tmk Thymidylate kinase in Bacillus subtilis

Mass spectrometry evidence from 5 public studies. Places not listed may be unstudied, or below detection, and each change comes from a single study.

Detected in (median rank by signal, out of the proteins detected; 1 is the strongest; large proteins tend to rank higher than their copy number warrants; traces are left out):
• cultured cells	rank 800 of 1800 (4 studies, 540 to 1100)
• pellicle biofilm	rank 1300 of 2500 (1 study)

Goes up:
• ymcA deletion vs wild type, before heat shock, in Bacillus subtilis cultures grown in LB medium at 37 °C: 2.3-fold (n=3)
• ymcA deletion vs wild type, late exponential phase, in Bacillus subtilis 168 cells grown in LB: 1.6-fold (n=4)